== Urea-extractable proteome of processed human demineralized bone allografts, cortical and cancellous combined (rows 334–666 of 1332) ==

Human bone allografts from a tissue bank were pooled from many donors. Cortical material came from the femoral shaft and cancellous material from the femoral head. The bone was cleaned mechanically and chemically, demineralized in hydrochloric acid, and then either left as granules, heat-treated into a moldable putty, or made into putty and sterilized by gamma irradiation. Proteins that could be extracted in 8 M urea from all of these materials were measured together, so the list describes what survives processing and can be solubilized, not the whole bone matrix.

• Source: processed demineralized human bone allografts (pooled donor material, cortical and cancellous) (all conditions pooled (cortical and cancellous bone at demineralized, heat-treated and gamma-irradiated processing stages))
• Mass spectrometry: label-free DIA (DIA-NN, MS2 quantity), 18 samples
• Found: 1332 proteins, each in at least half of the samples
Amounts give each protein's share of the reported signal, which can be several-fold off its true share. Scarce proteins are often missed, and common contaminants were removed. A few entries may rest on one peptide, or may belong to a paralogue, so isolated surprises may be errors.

Rank,Gene,Accession,Amount (ppm),Detected in
334,ITGB1,P05556,74,18/18
335,DLST,P36957,74,18/18
336,GSTP1,P09211,74,18/18
337,C7,P10643,74,18/18
338,S100A11,P31949,73,18/18
339,RNH1,P13489,73,18/18
340,A1BG,P04217,73,17/18
341,CSPG4,Q6UVK1,73,17/18
342,RAN,P62826,73,18/18
343,AHNAK,Q09666,72,18/18
344,SEC11A,P67812,71,18/18
345,IGFBP5,P24593,71,17/18
346,MMP2,P08253,70,18/18
347,PARK7,Q99497,70,18/18
348,SAR1B,Q9Y6B6,70,18/18
349,RCN3,Q96D15,69,18/18
350,TMED9,Q9BVK6,69,16/18
351,PLIN4,Q96Q06,69,18/18
352,CD63,P08962,69,17/18
353,EEF1B2,P24534,68,18/18
354,COL4A2,P08572,68,18/18
355,ALDH2,P05091,68,18/18
356,MEPE,Q9NQ76,68,18/18
357,WDR1,O75083,67,18/18
358,PCBP1,Q15365,67,18/18
359,TMED10,P49755,67,17/18
360,IDH2,P48735,67,18/18
361,EPB41L2,O43491,66,17/18
362,MYDGF,Q969H8,66,18/18
363,PSMA2,P25787,66,18/18
364,SOD2,P04179,65,17/18
365,C1QB,P02746,65,13/18
366,TUFM,P49411,65,18/18
367,ARPC2,O15144,64,17/18
368,SERPINE2,P07093,64,18/18
369,CLTC,Q00610,64,18/18
370,IGKV4-1,P06312,64,17/18
371,ASPN,Q9BXN1,63,18/18
372,SNRPD3,P62318,63,18/18
373,ARHGDIA,P52565,63,18/18
374,MMP13,P45452,63,18/18
375,RPSA,P08865,63,18/18
376,USP5,P45974,63,16/18
377,RAB10,P61026,62,17/18
378,DSP,P15924,62,18/18
379,ORM1,P02763,62,18/18
380,GPD1,P21695,62,18/18
381,APOD,P05090,62,18/18
382,CA3,P07451,62,17/18
383,ECM2,O94769,62,17/18
384,PSMA7,O14818,62,18/18
385,RAB2A,P61019,61,18/18
386,RAB7A,P51149,61,18/18
387,GANAB,Q14697,61,18/18
388,UBE2V1/UBE2V2,Q13404,61,17/18
389,IGHG4,P01861,61,15/18
390,SUB1,P53999,60,18/18
391,PRDX5,P30044,60,18/18
392,ATP5PB,P24539,59,16/18
393,COL21A1,Q96P44,59,18/18
394,RPS2,P15880,59,17/18
395,CALU,O43852,59,18/18
396,CAVIN3,Q969G5,59,17/18
397,PRDX4,Q13162,59,18/18
398,RPL22,P35268,59,17/18
399,RPL9,P32969,59,18/18
400,RPS7,P62081,58,18/18
401,MYO1C,O00159,58,18/18
402,RPS6,P62753,58,18/18
403,HLA-DRB1,P01911,58,18/18
404,CFI,P05156,58,16/18
405,LAMA4,Q16363,58,18/18
406,PRKCSH,P14314,58,18/18
407,TPT1,P13693,58,14/18
408,NRAS,P01111,58,18/18
409,ASS1,P00966,58,18/18
410,COPB2,P35606,58,18/18
411,TPM2,P07951,57,18/18
412,RPL4,P36578,57,18/18
413,SLC25A5,P05141,56,17/18
414,ARHGAP1,Q07960,56,18/18
415,GLUD1,P00367,56,18/18
416,CANX,P27824,56,18/18
417,COL15A1,P39059,56,18/18
418,TOMM70,O94826,56,16/18
419,PDCD10,Q9BUL8,56,14/18
420,ITGA1,P56199,56,18/18
421,ERP29,P30040,55,18/18
422,GOT2,P00505,55,18/18
423,ANXA4,P09525,55,17/18
424,ACO2,Q99798,54,17/18
425,SPARC,P09486,54,18/18
426,RMDN1,Q96DB5,54,14/18
427,SERPINH1,P50454,54,18/18
428,ENTPD3,O75355,54,17/18
429,PON1,P27169,54,17/18
430,TXNDC5,Q8NBS9,54,18/18
431,HADHA,P40939,53,18/18
432,CXCL12,P48061,53,18/18
433,PGRMC1,O00264,53,16/18
434,AGT,P01019,53,18/18
435,HNRNPM,P52272,53,18/18
436,HSPA9,P38646,53,18/18
437,ENPP2,Q13822,52,17/18
438,MYO1D,O94832,52,18/18
439,PDIA4,P13667,52,18/18
440,TINAGL1,Q9GZM7,52,17/18
441,GCA,P28676,51,16/18
442,ARHGDIB,P52566,51,18/18
443,PDCD6IP,Q8WUM4,51,18/18
444,ACADM,P11310,50,17/18
445,SYNCRIP,O60506,50,18/18
446,GSTO1,P78417,49,16/18
447,HADHB,P55084,49,18/18
448,DHX9,Q08211,49,18/18
449,DPYSL2,Q16555,49,18/18
450,SPTBN1,Q01082,49,18/18
451,RPL12,P30050,49,18/18
452,MMP14,P50281,48,16/18
453,ANXA11,P50995,48,18/18
454,AK1,P00568,48,17/18
455,FASN,P49327,48,18/18
456,NID1,P14543,48,17/18
457,RAB18,Q9NP72,47,18/18
458,VCP,P55072,47,18/18
459,THY1,P04216,47,16/18
460,LMAN2,Q12907,47,16/18
461,PEBP1,P30086,47,18/18
462,GC,P02774,47,17/18
463,LRP1,Q07954,47,18/18
464,VPS26A,O75436,47,18/18
465,ANO5,Q75V66,47,18/18
466,PODN,Q7Z5L7,47,18/18
467,ARF4,P18085,46,18/18
468,PRG4,Q92954,46,10/18
469,HNRNPD,Q14103,46,17/18
470,HNRNPA0,Q13151,46,18/18
471,IDH1,O75874,46,18/18
472,ACTR3,P61158,46,16/18
473,RSU1,Q15404,46,18/18
474,GNA11,P29992,46,18/18
475,PBXIP1,Q96AQ6,46,17/18
476,PSME1,Q06323,45,18/18
477,CAV1,Q03135,45,18/18
478,F13A1,P00488,45,18/18
479,OSTF1,Q92882,45,18/18
480,CTSZ,Q9UBR2,45,18/18
481,GPI,P06744,45,18/18
482,FGFR1,P11362,45,18/18
483,EPDR1,Q9UM22,44,18/18
484,CAPZB,P47756,44,18/18
485,ARCN1,P48444,44,18/18
486,C4B,P0C0L5,44,16/18
487,FLOT1,O75955,43,18/18
488,KRT8,P05787,43,18/18
489,NAGK,Q9UJ70,43,18/18
490,SSR1,P43307,43,18/18
491,DNAJB11,Q9UBS4,43,9/18
492,SERPINA4,P29622,43,18/18
493,TPI1,P60174,42,18/18
494,EHD1,Q9H4M9,42,17/18
495,ERLIN2,O94905,42,18/18
496,VWF,P04275,42,17/18
497,ACADVL,P49748,42,17/18
498,ECH1,Q13011,42,16/18
499,MAGOHB,Q96A72,42,15/18
500,CD109,Q6YHK3,42,18/18
501,LAMB2,P55268,42,17/18
502,RCN1,Q15293,42,18/18
503,CCT8,P50990,42,18/18
504,SF3A3,Q12874,42,18/18
505,SDHB,P21912,42,17/18
506,CES1,P23141,42,18/18
507,SLC25A24,Q6NUK1,41,18/18
508,RAB14,P61106,41,18/18
509,LASP1,Q14847,41,15/18
510,PITHD1,Q9GZP4,41,18/18
511,PSMA5,P28066,41,18/18
512,MYH10,P35580,41,18/18
513,CNP,P09543,41,13/18
514,UQCRC2,P22695,41,12/18
515,AZU1,P20160,41,15/18
516,CAP1,Q01518,41,18/18
517,PGM1,P36871,41,17/18
518,RPL27A,P46776,41,18/18
519,TLN2,Q9Y4G6,41,18/18
520,NUTF2,P61970,41,18/18
521,PPP2CB/PPP2CA,P62714,40,18/18
522,PPP1CA,P62136,40,18/18
523,CS,O75390,40,18/18
524,VPS29,Q9UBQ0,40,12/18
525,HAPLN3,Q96S86,40,18/18
526,EHD2,Q9NZN4,40,18/18
527,PGD,P52209,40,18/18
528,NCSTN,Q92542,39,18/18
529,CYC1,P08574,39,17/18
530,PHOSPHO1,Q8TCT1,39,17/18
531,ACAA2,P42765,39,16/18
532,PLBD1,Q6P4A8,39,16/18
533,GUSB,P08236,39,18/18
534,RPL38,P63173,39,18/18
535,TMX3,Q96JJ7,39,18/18
536,DAD1,P61803,39,15/18
537,FBLN1,P23142,39,17/18
538,RPS25,P62851,39,16/18
539,RPL13,P26373,38,18/18
540,PPP3CA,Q08209,38,17/18
541,PFN2,P35080,38,17/18
542,PDCD6,O75340,38,18/18
543,CPNE3,O75131,38,16/18
544,ERP44,Q9BS26,38,16/18
545,CCT6A,P40227,38,18/18
546,EHD4,Q9H223,38,18/18
547,LAMA5,O15230,38,18/18
548,ACTR1A,P61163,37,14/18
549,ASAH1,Q13510,37,17/18
550,ITGA10,O75578,37,18/18
551,ALAD,P13716,37,16/18
552,ITGAV,P06756,37,18/18
553,SNX3,O60493,37,14/18
554,CPB2,Q96IY4,37,18/18
555,ST13/ST13P4,P50502,37,16/18
556,EIF5,P55010,37,18/18
557,SEPTIN11,Q9NVA2,36,17/18
558,TMED5,Q9Y3A6,36,16/18
559,HNRNPR,O43390,36,18/18
560,ACO1,P21399,36,17/18
561,CCT3,P49368,36,18/18
562,PTX3,P26022,36,17/18
563,STT3A,P46977,35,16/18
564,GNAI2,P04899,35,17/18
565,TFRC,P02786,35,18/18
566,SAA4,P35542,35,16/18
567,TGFB2,P61812,35,17/18
568,COL8A2,P25067,35,17/18
569,DLG1,Q12959,35,17/18
570,RPLP0,P05388,35,18/18
571,STIP1,P31948,35,18/18
572,DNASE1L3,Q13609,35,15/18
573,SLC2A1,P11166,34,16/18
574,ACOT1,Q86TX2,34,13/18
575,DCXR,Q7Z4W1,34,15/18
576,IQGAP1,P46940,34,18/18
577,MYH7,P12883,34,18/18
578,NT5E,P21589,34,16/18
579,RPL6,Q02878,34,18/18
580,SRPX2,O60687,34,18/18
581,CHGA,P10645,34,17/18
582,ECRG4,Q9H1Z8,33,17/18
583,TKT,P29401,33,18/18
584,ATP6AP1,Q15904,33,18/18
585,LSM3,P62310,33,17/18
586,COL18A1,P39060,33,17/18
587,MLEC,Q14165,33,18/18
588,NACA,E9PAV3,33,17/18
589,UGP2,Q16851,33,18/18
590,ALDH9A1,P49189,33,17/18
591,RPL11,P62913,33,18/18
592,CFH,P08603,33,18/18
593,FUCA1,P04066,33,15/18
594,FH,P07954,33,18/18
595,TXNL1,O43396,33,18/18
596,RPL15,P61313,33,16/18
597,PGRMC2,O15173,32,16/18
598,RPL7,P18124,32,18/18
599,HP1BP3,Q5SSJ5,32,17/18
600,SND1,Q7KZF4,32,18/18
601,LIPE,Q05469,32,15/18
602,SSBP1,Q04837,31,18/18
603,UBE2N/UBE2NL,P61088,31,15/18
604,FBLN5,Q9UBX5,31,18/18
605,ADH5,P11766,31,16/18
606,DDX3X,O00571,31,18/18
607,TCP1,P17987,31,18/18
608,DPYSL3,Q14195,31,17/18
609,FHL1,Q13642,31,15/18
610,LSM8,O95777,31,18/18
611,HSD17B4,P51659,31,18/18
612,RBM8A,Q9Y5S9,31,18/18
613,NPTX2,P47972,31,18/18
614,SLC25A12,O75746,31,17/18
615,HEXB,P07686,31,16/18
616,DNAJC3,Q13217,31,17/18
617,PSMB6,P28072,30,17/18
618,GPNMB,Q14956,30,17/18
619,PLAT,P00750,30,16/18
620,P3H4,Q92791,30,17/18
621,TMED4,Q7Z7H5,30,15/18
622,FLOT2,Q14254,30,17/18
623,NUDT5,Q9UKK9,30,15/18
624,AHCY,P23526,30,18/18
625,CEACAM6,P40199,30,18/18
626,LMNB1,P20700,30,17/18
627,MATN3,O15232,30,13/18
628,APOC2,P02655,30,18/18
629,PLD3,Q8IV08,30,15/18
630,PTBP1,P26599,30,18/18
631,RPS4X,P62701,30,17/18
632,SEPTIN7,Q16181,29,17/18
633,SERPINB9,P50453,29,15/18
634,HNRNPA3,P51991,29,17/18
635,BCAP31,P51572,29,16/18
636,ALOX5AP,P20292,29,14/18
637,MIF,P14174,29,18/18
638,CPZ,Q66K79,29,17/18
639,NPM1,P06748,29,18/18
640,SQOR,Q9Y6N5,29,16/18
641,SNTB2,Q13425,29,16/18
642,EIF3F,O00303,29,18/18
643,RCC2,Q9P258,29,18/18
644,CYB5B,O43169,29,16/18
645,IGSF8,Q969P0,29,17/18
646,COX5B,P10606,29,17/18
647,CHP1,Q99653,29,18/18
648,EFEMP1,Q12805,29,15/18
649,CYB5A,P00167,29,14/18
650,CCT7,Q99832,29,18/18
651,SRM,P19623,28,18/18
652,ABI3BP,Q7Z7G0,28,17/18
653,ERAP1,Q9NZ08,28,17/18
654,TGM2,P21980,28,17/18
655,EFEMP2,O95967,28,17/18
656,ATP5PD,O75947,28,17/18
657,U2AF2,P26368,28,18/18
658,P4HA1,P13674,28,18/18
659,ITGB2,P05107,28,14/18
660,G6PD,P11413,28,18/18
661,FABP5,Q01469,28,18/18
662,NCF4,Q15080,27,16/18
663,ASPH,Q12797,27,15/18
664,UGGT1,Q9NYU2,27,17/18
665,NDUFA13,Q9P0J0,27,16/18
666,NID2,Q14112,27,15/18